# Saccharomyces cerevisiae RPS28A – Small ribosomal subunit protein eS28A [Q3E7X9]

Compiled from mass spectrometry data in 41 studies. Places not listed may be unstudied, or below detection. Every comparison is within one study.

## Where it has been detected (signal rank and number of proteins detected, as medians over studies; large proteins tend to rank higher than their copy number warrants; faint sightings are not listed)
- cultured cells | no. 170 of 3000 (36 studies, middle half 97 to 340)

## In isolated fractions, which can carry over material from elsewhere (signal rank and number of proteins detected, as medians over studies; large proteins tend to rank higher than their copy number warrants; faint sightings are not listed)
- cultured cells, nucleus | no. 130 of 3400 (1 study)
- cultured cells, polysome fraction F3 | no. 75 of 840 (1 study)
- cultured cells, heavy polysome fraction F5 | no. 73 of 680 (1 study)
- cultured cells, size-exclusion fraction 6 (high molecular weight) | no. 77 of 580 (1 study)
- cultured cells, ribosomes | no. 150 of 1900 (1 study)
- cultured cells, polysome fraction F4 | no. 97 of 810 (1 study)
- cultured cells, size-exclusion fraction 5 (high molecular weight) | no. 86 of 610 (1 study)
- cultured cells, polysome fraction F2 (disomes) | no. 140 of 920 (1 study)
- cultured cells, monosome fraction F1 | no. 160 of 1000 (1 study)

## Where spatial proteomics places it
- ribosome | yeast cells

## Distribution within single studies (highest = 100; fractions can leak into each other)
- fractions of cultured cells: 100 kDa filter retentate 100, 50 kDa filter retentate 4, 30 kDa filter retentate 2

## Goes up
- 10 mM 3-AT (15 min) vs untreated, monosome fraction [sucrose gradient fractions of formaldehyde-crosslinked cytoplasmic extracts from Saccharomyces cerevisiae BY4741 cells]: 5.9× (n=4)

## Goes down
- ups1Δ vs wild type [Saccharomyces cerevisiae cells grown in synthetic complete glucose medium]: 1.6× (n=4)

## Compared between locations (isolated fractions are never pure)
- pellet vs supernatant fraction, unstressed [high-speed sedimentation fractions of cross-linked lysate of Saccharomyces cerevisiae cells expressing Myc-tagged Tpk3]: 11× lower (n=3)
- Elo3-isolated ER membranes vs whole cell lysate [Saccharomyces cerevisiae cells expressing Elo3 bait grown in SCD complete medium]: 2.3× lower (n=3)
- Rtn1-isolated ER membranes vs whole cell lysate [Saccharomyces cerevisiae cells expressing Rtn1 bait grown in SCD complete medium]: 1.7× lower (n=3)